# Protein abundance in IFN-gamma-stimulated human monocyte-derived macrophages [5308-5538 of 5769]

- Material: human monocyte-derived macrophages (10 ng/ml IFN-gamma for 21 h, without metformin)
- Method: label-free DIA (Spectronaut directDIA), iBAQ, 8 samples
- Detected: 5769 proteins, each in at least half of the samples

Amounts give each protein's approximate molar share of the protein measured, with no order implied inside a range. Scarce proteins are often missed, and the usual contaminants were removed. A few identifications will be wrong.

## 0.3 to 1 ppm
ABL1; ADAM15; ADCK1; ALG6; ALKBH5; ALOX15B; ANAPC5; ANKMY2; ANKRD10.
AP3S2; AP4B1; AP4E1; ARFRP1; ARHGAP12; ARHGAP35; ARID1B; ARMC9; ARNT.
ARSD; ATG13; B4GALT5; BCL2; BCL3; BCR; BLOC1S6; BLTP2; BOD1L1.
C17orf75; C1S; CAMSAP1; CARD6; CASC3; CASK; CASP9; CBLB; CCDC28A.
CDC27; CDK18; CDKN2A; CEP44; CHD8; CLASRP; CLCN6; CNNM3; COL4A1.
CRTC3; CRYBG3; CTU2; CWC22; CWC25; CYTIP; DCAF13; DCUN1D5; DDHD1.
DDX52; DENND5A; DGKQ; DHDDS; DIMT1; DIP2A; DLG1; DNAAF5; DNM1.
DYRK1A; EDEM1; EIF2AK4; ELOA; ERCC2; ERCC3; ERCC4; FAM98C; FBXL18.
FILIP1L; FMNL3; FOCAD; FUT11; GPAT3; GRK3; GTF2H4; GUF1; HEATR5A.
HIRA; HMG20A; IFNAR2; IL15RA; IMP4; INTS10; INTS14; INTS2; INTS6.
INTS7; IPO11; IQCA1; IQSEC2; ITGB7; ITPKC; KANK2; KATNA1; KCTD9.
KHNYN; KIAA0513; KIDINS220; KLHL6; LDHD; LENG8; LILRA5; LMF1; LRBA.
LRIF1; LRP10; MADD; MAEA; MAP2K7; MAP3K11; MAP7; MAPK9; MCAT.
MCM3AP; MED14; MED23; MED24; MLLT6; MMTAG2; MRPL35; MRPS17; MUC1.
NCAPH; NDST1; NF2; NFRKB; NGLY1; NLRP2; NMT2; NOB1; NOC4L.
NPRL3; NUDT12; PEAK1; PHF11; PHF2; PIEZO1; PIGN; PIGO; PLEKHA3.
PLXNA4; PMF1; POLR1A; PPFIBP1; PPIL2; PRRC2B; PRUNE2; QSOX1; QSOX2.
RAB44; RAD9A; RALGAPA2; RAP2A; RASGRP4; RBM19; RCBTB2; RCHY1; RCN3.
RFX1; RGS18; RGS3; RIC1; RINT1; RNF135; RNGTT; RPS6KB1; SAAL1.
SARAF; SAV1; SCYL3; SH2B2; SIGLEC5; SIRT6; SLC25A35; SLC25A44; SLC38A10.
SLC8A1; SLC9A7; SMARCD1; SMARCD3; SMC2; SMDT1; SMG5; SNX14; SPATA13.
SRPK1; STAP2; STEEP1; SZT2; TERF2; TEX2; TFEB; TGS1; TLR4.
TMEM87B; TMTC3; TNC; TNFRSF4; TNPO2; TNRC6B; TPCN2; TRAPPC14; TRIM33.
TRMT2A; TSC1; TSEN34; TTN; TUBGCP4; TXNDC11; USP3; USP48; USP6NL.
UTP14A; UTP15; WAC; WDR6; WRNIP1; XYLB; YEATS4; ZBP1; ZBTB7A.
ZDHHC13; ZDHHC21; ZNF281; ZNF598; ZNF687; ZSWIM8.